## Danio rerio mrpl12 – Large ribosomal subunit protein bL12m

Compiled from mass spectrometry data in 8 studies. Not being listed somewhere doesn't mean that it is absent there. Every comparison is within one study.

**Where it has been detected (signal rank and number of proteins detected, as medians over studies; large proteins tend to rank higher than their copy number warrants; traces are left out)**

- liver; rank 790 of 5200 (1 study)
- ventricle; rank 1000 of 5000 (1 study)
- gastrointestinal tract; rank 780 of 1700 (1 study)
- atrium; rank 1400 of 5300 (1 study)
- heart; rank 770 of 1200 (1 study)
- larval trunk; rank 1700 of 5700 (1 study)
- PAC2 cells; rank 2200 of 6400 (1 study)
- embryo; rank 1800 of 3800 (1 study)
- sperm; rank 2300 of 4700 (1 study)